**IGFALS, Insulin-like growth factor-binding protein complex acid labile subunit in Homo sapiens**

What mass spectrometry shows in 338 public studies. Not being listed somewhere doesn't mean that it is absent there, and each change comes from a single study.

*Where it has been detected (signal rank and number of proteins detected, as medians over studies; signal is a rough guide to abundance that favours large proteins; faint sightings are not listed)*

mitral valve	no. 180 of 3000 (1 study)
surgical drain fluid	no. 140 of 1700 (1 study)
exhaled breath condensate	no. 58 of 270 (1 study)
intervertebral disc	no. 140 of 1400 (1 study)
follicular fluid	no. 100 of 590 (2 studies, 76 to 130)
aortic valve	no. 270 of 3800 (1 study)
exhaled breath condensate (Homo sapiens with Mycobacterium tuberculosis)	no. 74 of 240 (1 study)
drain fluid	no. 180 of 1500 (1 study)
carotid artery	no. 250 of 2200 (1 study)
mural thrombus	no. 240 of 1700 (1 study)
wound fluid	no. 170 of 750 (1 study)
amniotic fluid	no. 260 of 1700 (2 studies, 190 to 320)
dermal interstitial fluid	no. 140 of 480 (1 study)
synovial fluid	no. 120 of 310 (3 studies, 70 to 160)
blood serum	no. 120 of 320 (33 studies, middle half 98 to 140)
blood plasma	no. 130 of 340 (68 studies, middle half 110 to 140)
femoral artery	no. 420 of 3600 (1 study)
gingival crevicular fluid (Homo sapiens with microbial community)	no. 360 of 2500 (1 study)
carotid atherosclerotic plaque	no. 460 of 3000 (2 studies, 250 to 670)
sonicate fluid	no. 360 of 1900 (2 studies, 320 to 420)
intervertebral disc (Homo sapiens with Mycobacterium tuberculosis)	no. 370 of 1400 (1 study)
cerebrospinal fluid	no. 300 of 780 (21 studies, middle half 270 to 370)
vitreous humor	no. 280 of 600 (4 studies, 260 to 360)
aqueous humor	no. 320 of 740 (6 studies, 170 to 430)
bronchoalveolar lavage fluid	no. 580 of 1800 (3 studies, 580 to 590)
lymph node perfusate	no. 540 of 1500 (1 study)
liver metastasis	no. 1200 of 7000 (1 study)
nasal secretions	no. 540 of 1400 (1 study)
bile	no. 660 of 2000 (2 studies, 550 to 760)
breast	no. 750 of 2600 (3 studies, 560 to 1400)
pancreatic β-like cell spheroids	no. 730 of 2400 (1 study)
urine	no. 720 of 2000 (7 studies, 430 to 1300)
infrarenal aorta	no. 850 of 2300 (1 study)
mammary gland	no. 560 of 950 (1 study)
jejunal mucosa	no. 1500 of 6400 (1 study)
meninges	no. 1100 of 3100 (1 study)
skeletal muscle	no. 1300 of 3500 (2 studies, 810 to 1700)
adrenal gland	no. 1800 of 6900 (2 studies, 1200 to 2400)
kidney tubulointerstitium	no. 1900 of 6800 (1 study)
tear fluid	no. 1300 of 3100 (4 studies, 1200 to 1500)
anterior lens capsule	no. 1900 of 5500 (1 study)
kidney	no. 1500 of 3700 (2 studies, 650 to 2400)
placenta	no. 1300 of 2500 (1 study)
skull bone marrow	no. 1800 of 4300 (1 study)
thyroid	no. 1200 of 1900 (1 study)
lung	no. 2300 of 7300 (4 studies, 1300 to 2800)
right atrium	no. 2000 of 5200 (2 studies, 2000 to 2100)
heart left ventricle	no. 2400 of 6800 (2 studies, 1700 to 3000)
subcutaneous adipose tissue	no. 2000 of 4800 (2 studies, 1900 to 2100)
hepatocyte spheroids	no. 1800 of 3700 (1 study)
head and neck squamous cell carcinoma tumor	no. 2800 of 9200 (1 study)
lung tumor	no. 2200 of 5700 (4 studies, 1300 to 2500)
uterine fluid	no. 1500 of 2400 (1 study)
synovial membrane	no. 2500 of 7000 (1 study)
liver	no. 2100 of 4700 (10 studies, middle half 2000 to 3100)
left atrium	no. 2300 of 5300 (1 study)
hepatocytes	no. 2100 of 4500 (5 studies, 1800 to 3300)
trigeminal ganglion	no. 1500 of 2300 (1 study)
left ventricle myocardium	no. 1800 of 2800 (1 study)
skin	no. 2000 of 3400 (9 studies, middle half 1200 to 2200)
thoracic aorta	no. 2800 of 6800 (1 study)
ovarian carcinoma	no. 2300 of 4400 (1 study)
thyroid gland	no. 2200 of 4100 (2 studies, 1900 to 2500)
skull	no. 2300 of 4200 (2 studies, 1800 to 2900)
medulloblastoma tumor	no. 3300 of 8300 (1 study)
left ventricle	no. 2600 of 5000 (3 studies, 2100 to 4400)
naive T cells	no. 2700 of 5400 (1 study)
colorectal tumor	no. 3300 of 8000 (2 studies, 1900 to 4800)
ovarian tumor	no. 3300 of 7700 (2 studies, 2400 to 4100)
melanoma	no. 3200 of 7300 (1 study)
craniopharyngioma	no. 2300 of 3600 (1 study)
paraganglioma	no. 2300 of 3500 (1 study)
breast tumor	no. 2700 of 4500 (4 studies, 1100 to 3900)
pancreatic tumor	no. 3700 of 8200 (2 studies, 3700 to 3800)
pancreatic neuroendocrine neoplasm	no. 3500 of 7000 (1 study)
urinary bladder	no. 2800 of 4600 (1 study)
pancreatic stroma	no. 3000 of 5300 (1 study)
right atrial appendage	no. 2600 of 3900 (1 study)
esophagus	no. 3300 of 5800 (3 studies, 1500 to 4100)
CD4+CCR6+ T cells	no. 3100 of 5000 (1 study)
brain	no. 3600 of 6300 (1 study)
pelvis	no. 3300 of 5400 (1 study)
medulloblastoma	no. 4000 of 7700 (2 studies, 3300 to 4700)
peripheral blood mononuclear cells	no. 3800 of 6600 (1 study)
kidney cortex	no. 3800 of 6200 (1 study)
myocardium	no. 3800 of 6000 (1 study)
vertebra	no. 3800 of 5700 (1 study)
vertebra bone marrow	no. 3700 of 5400 (1 study)

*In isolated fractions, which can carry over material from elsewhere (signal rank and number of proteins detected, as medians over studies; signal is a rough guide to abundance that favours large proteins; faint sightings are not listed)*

pericardial fluid, depleted of abundant proteins	no. 54 of 380 (1 study)
blood plasma, depleted of abundant proteins (Homo sapiens with Salmonella enterica)	no. 54 of 350 (1 study)
blood serum, depleted of abundant proteins	no. 73 of 570 (15 studies, middle half 54 to 77)
blood plasma, depleted of abundant proteins	no. 74 of 580 (33 studies, middle half 58 to 90)
amniotic fluid, depleted of abundant proteins (Homo sapiens with Human cytomegalovirus)	no. 120 of 960 (1 study)
synovial fluid, depleted of abundant proteins	no. 74 of 350 (1 study)
kidney machine perfusate, depleted of abundant proteins	no. 110 of 600 (1 study)
blood plasma, bead-enriched proteins	no. 72 of 240 (1 study)
blood serum, extracellular vesicles (Homo sapiens with Mycobacterium tuberculosis)	no. 95 of 390 (1 study)
urine, extracellular vesicles	no. 180 of 1200 (4 studies, 76 to 390)
amniotic fluid, extracellular vesicles	no. 320 of 3400 (3 studies, 200 to 840)
ascites, depleted of abundant proteins	no. 110 of 420 (1 study)
blood serum, extracellular vesicles	no. 130 of 580 (2 studies, 91 to 180)
MDA-MB-231 cells, exosomes	no. 130 of 530 (1 study)
blood plasma, extracellular vesicles	no. 220 of 930 (3 studies, 120 to 300)
placental mesenchymal stromal cells, extracellular vesicles	no. 220 of 880 (1 study)
leukocyte- and platelet-rich fibrin, culture medium	no. 230 of 900 (1 study)
bronchoalveolar lavage fluid, depleted of abundant proteins	no. 210 of 720 (1 study)
cerebrospinal fluid, bead-enriched fraction	no. 240 of 880 (1 study)
C91/PL cells, virions (Homo sapiens with Human T-lymphotropic virus 1)	no. 390 of 2100 (1 study)
primary NK cells, extracellular vesicles	no. 370 of 1700 (1 study)
cerebrospinal fluid, depleted of abundant proteins	no. 340 of 1400 (2 studies, 150 to 530)
cerebrospinal fluid, extracellular vesicles	no. 350 of 1300 (1 study)
liver, microsomes	no. 1100 of 3800 (1 study)

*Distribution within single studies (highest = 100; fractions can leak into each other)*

hepatocytes 100, Kupffer cells 1
fractions of blood plasma: depleted of abundant proteins 100, extracellular vesicles 48, whole 45

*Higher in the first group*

aortic valve tissue from human patients | severe calcific aortic stenosis vs non-stenotic controls | 2.1x (n=9)
blood plasma of children | MIS-C fully recovered vs MIS-C acute stage | 3.7x (n=8)
serum from human adults depleted of abundant proteins | 4 months after COVID-19 vs acute phase | 1.9x (n=16)
human carotid artery tissue | atheromatous plaque vs healthy artery | quantified only in Atheroma (n=5)
cerebrospinal fluid from human donors | 0.1% blood spike-in vs no blood | 3x (n=4)
cerebrospinal fluid from human donors | 1% blood spike-in vs no blood | 19x (n=4)
cerebrospinal fluid from human patients | subarachnoid hemorrhage vs control | 2.2x (n=4)
left ventricular myocardium of adult women | non-peripartum cardiomyopathy vs healthy donors | 1.7x (n=4)
proliferative early-passage human IMR90 lung fibroblasts | hydrogen peroxide (2 h, lysed 24 h later) vs untreated | 2x (n=3)
infrarenal abdominal aorta tissue from human adults | aneurysm tissue without thrombus vs control aorta | 2.9x (n=5)
full-thickness skin biopsies from leg wounds of healthy older adults | 2 days after wounding vs 1 day after wounding | 1.4x (n=14)
full-thickness skin biopsies from leg wounds of healthy older adults | 7 days after wounding vs 1 day after wounding | 1.7x (n=14)
urine of adult people | CKD stage 5 vs CKD stage 1 | 4.3x (n=9)
tissue-engineered human veins | reconditioning with whole blood vs decellularized | 2.8x (n=15)

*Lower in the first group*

adrenal gland tissue from children | adrenocortical tumour vs normal adrenal tissue | 2.3x (n=32)
blood plasma of infants | biliary atresia vs healthy controls | 1.6x (n=9)
blood plasma of children | MIS-C acute stage vs febrile viral infection | 2.8x (n=16)
large extracellular vesicles isolated from blood plasma of healthy adults | 7 days storage vs immediate processing, citrate tube | quantified only in Citrate 0 d (n=3)
circulating extracellular vesicles from blood plasma of preterm neonates vs circulating extracellular vesicles from blood plasma of term neonates | preterm vs term birth, on day 1 of life | 2.3x (n=5)
extracellular vesicles isolated from human blood plasma | severe vs mild COVID-19 | 3.9x (n=8)
high-abundance-protein-depleted serum from adult humans | COVID-19 patients vs healthy controls | 1.4x (n=7)
serum from mothers in a mother-infant cohort | 3 months postpartum vs third trimester of pregnancy | 1.6x (n=22)
serum from human adults | ARDS vs healthy controls | 3.7x (n=5)
surgically resected breast tissue from patients with triple-negative breast cancer | triple-negative breast tumor vs matched adjacent non-tumor tissue | 3.1x (n=9)
human carotid artery tissue | complicated lesion vs atheromatous plaque | quantified only in Atheroma (n=5)
esophageal biopsies from humans | Barrett's esophagus vs normal esophagus | 3.5x (n=5)
proliferative early-passage human IMR90 lung fibroblasts | Inflachromene (5 days) vs untreated | quantified only in untreated (n=3)
human induced pluripotent stem cells 201B7 vs human dermal fibroblasts HDF1388 in culture | iPSC 201B7 vs parental dermal fibroblasts | quantified only in Fibroblasts (n=3)
formalin-fixed paraffin-embedded liver tissue from patients with hepatocellular carcinoma | lymphocyte-rich hepatocellular carcinoma vs adjacent normal tissue | 3x (n=13)
serum-free culture medium of human MDA-MB-231 breast cancer cells | palbociclib (7 days) vs DMSO | 1.7x (n=3)
human NCI-H1944 lung adenocarcinoma cells | IFN-γ (48 h) vs no IFN-γ, both with negative control siRNA | 1.7x (n=3)
urine of people in living kidney transplantation | recipients 1 year after transplantation vs donors before transplantation | 2.1x (n=4)

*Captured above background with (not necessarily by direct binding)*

streptavidin-bead pull-downs from pooled human blood plasma | OxPAPC liposome pull-down vs PAPC liposome pull-down, SDS eluate | 2.1x (n=3)

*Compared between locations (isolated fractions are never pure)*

Homo sapiens ascites | EV-rich SEC fraction vs bulk protein SEC fraction | 6.1x lower (n=12)
Homo sapiens blood plasma | extracellular vesicles vs neat plasma | 3x lower (n=2, technical repeats)
Homo sapiens CD4+ T cells | nucleus vs cytosol, resting cells | 1.7x higher (n=3)
Homo sapiens | hepatic stellate cells vs hepatocytes | quantified only in Hepatocytes (n=3)
Homo sapiens | stroma vs tumor epithelium | 4.1x higher (n=15)
Homo sapiens | skull vs vertebra | 1.6x higher (n=15)
Homo sapiens | subacromial bursa vs supraspinatus tendon | 1.9x lower (n=7)